Trypanosoma cruzi Tc00.1047053508667.49 – Small nuclear ribonucleoprotein Sm D2

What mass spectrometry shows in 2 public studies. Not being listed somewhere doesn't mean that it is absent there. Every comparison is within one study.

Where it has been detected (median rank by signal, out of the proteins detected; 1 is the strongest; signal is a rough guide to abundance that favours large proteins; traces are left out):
- cultured cells (Trypanosoma cruzi with Rattus norvegicus)  #580 of 3100 (1 study)
- epimastigotes  #1400 of 7500 (1 study)
- amastigotes  #1200 of 4700 (1 study)
- cultured cells  #1100 of 3200 (1 study)
- trypomastigotes  #1200 of 3400 (1 study)

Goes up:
- Trypanosoma cruzi Sylvio X10 amastigotes purified from infected H9-C2 cardiomyocyte cultures vs Trypanosoma cruzi Sylvio X10 epimastigotes from axenic culture | amastigotes vs epimastigotes | 2-fold (n=4)